Title: Xenopus tropicalis npepps – Aminopeptidase [A0A6I8SQ50]

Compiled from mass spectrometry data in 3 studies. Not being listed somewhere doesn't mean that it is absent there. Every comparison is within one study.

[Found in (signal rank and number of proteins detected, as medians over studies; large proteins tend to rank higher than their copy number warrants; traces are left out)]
embryo; #110 of 1900 (1 study)
toe tip; #290 of 2300 (1 study)
back skin; #290 of 2100 (1 study)
toe tip with claw; #290 of 2100 (1 study)

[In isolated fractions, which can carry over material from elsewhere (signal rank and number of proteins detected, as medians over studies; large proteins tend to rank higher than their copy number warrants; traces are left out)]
skin, stratum corneum; #130 of 1200 (1 study)